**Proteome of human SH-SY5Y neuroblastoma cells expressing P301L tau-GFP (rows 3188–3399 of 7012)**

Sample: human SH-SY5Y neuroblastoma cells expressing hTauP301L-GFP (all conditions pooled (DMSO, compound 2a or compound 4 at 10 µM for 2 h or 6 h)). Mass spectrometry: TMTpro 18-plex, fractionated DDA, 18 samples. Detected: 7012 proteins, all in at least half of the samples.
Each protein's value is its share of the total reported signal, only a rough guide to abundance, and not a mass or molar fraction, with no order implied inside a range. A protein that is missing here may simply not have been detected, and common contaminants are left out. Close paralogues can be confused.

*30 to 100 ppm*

• ABCB7
• ACTR1B
• ACTR8
• ADD3
• AGFG1
• AP2S1
• ARHGEF12
• ARIH2
• ARL8B
• ARMC10
• ARRB2
• ASPM
• ATG7
• ATOX1
• ATP11C
• BBC3
• BCAP29
• BDH1
• BRD7
• BTF3L4
• BUD23
• C5orf22
• CC2D1A
• CCDC59
• CCDC85C
• CCDC93
• CDC42BPA
• CEP350
• CEP55
• CERS2
• CKAP2
• CLEC16A
• COA4
• COIL
• COX17
• CPVL
• CRBN
• CRELD2
• CUEDC2
• DCAKD
• DDRGK1
• DNAJC17
• DNAJC3
• DPH5
• DYNLT1
• ENG
• EPN2
• EPS15
• ERAL1
• ERCC2
• EXOC6
• FASTKD2
• FMNL2
• FNBP4
• GIPC1
• GLIPR2
• GNPAT
• GOLPH3L
• GPALPP1
• GPT2
• GSTZ1
• HAND1
• HAUS6
• HAUS7
• HAX1
• HCCS
• HSBP1
• HSDL1
• IFT140
• INTS9
• ISG20L2
• KCMF1
• KDM8
• KHDC4
• KIFBP
• L2HGDH
• LCMT1
• LCMT2
• LIMS1
• LRRC8A
• LSM12
• LUZP1
• MAGED1
• MAP2K7
• MAPK8
• MCC
• MED1
• MED4
• MED6
• MLF2
• MLLT11
• MRPL46
• MRPS25
• MSRB2
• MTARC1
• MTR
• MXRA7
• MYCBP2
• MYL1/MYL3
• MYO9B
• NARS2
• NCAPH2
• NDUFB1
• NDUFB8
• NOP9
• NPC2
• NRBP1
• NRF1
• NRGN
• NSRP1
• PCOLCE
• PDXDC1
• PEX1
• PIBF1
• PIK3C3
• PITRM1
• PMS2
• POLR2I
• POU2F1/POU2F3
• PPP2R1B
• PREB
• PRKACB
• PRR12
• PTBP3
• PTEN
• RAB13
• RAB6B
• RANBP9
• RBIS
• RBM45
• RBPJ
• REXO4
• RPUSD2
• RRP36
• SASS6
• SCG2
• SHQ1
• SLC1A5
• SLC27A4
• SMPD4
• SNAP29
• SORT1
• SRCAP
• STAM
• STX18
• STXBP3
• SYNRG
• TAF6L
• TANC1
• TCF3
• TK1
• TMEM11
• TMEM119
• TMEM30A
• TPPP3
• TRIM26
• TRMT2A
• TSPAN3
• TTC5
• TUBB2A
• UBAP2
• UBE2E2
• UBE2H
• UBE2R2
• UPF3B
• VAT1L
• VCPIP1
• VPS53
• VSNL1
• WDCP
• WRAP53
• YRDC
• YTHDF1
• ZC3H7A
• ZMYM3
• ZNF556
• ZWINT

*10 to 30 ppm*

• ARL2
• ARMT1
• ASF1B
• ATP13A3
• AVEN
• CAMK4
• CNN2
• COQ8A
• CTTNBP2NL
• ENSA
• EPM2AIP1
• GAL
• GYG1
• LARS2
• LRSAM1
• MAP1LC3A
• MAST1
• MTPAP
• NBN
• NSL1
• NT5C
• PCNT
• PRAME
• RBM5
• SLC12A2
• SLC30A9
• SPG21
• SRM
• STX8
• TCEAL3/TCEAL6
• TDP1
• TRPM7
• TST
• VAMP2
• WIPF2